Title: Canis lupus Adducin 3 (ADD3) [A0A5F4C433]

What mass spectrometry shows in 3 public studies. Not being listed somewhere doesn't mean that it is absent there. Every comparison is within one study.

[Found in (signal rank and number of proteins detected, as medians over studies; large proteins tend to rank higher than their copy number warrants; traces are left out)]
* mammary tumor [#810 of 2000 (1 study)]
* endothelial colony-forming cells [#2300 of 7200 (1 study)]

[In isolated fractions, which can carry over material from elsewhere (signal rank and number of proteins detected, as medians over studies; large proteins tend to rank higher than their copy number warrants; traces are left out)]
* duodenum, mucus [#650 of 3300 (1 study)]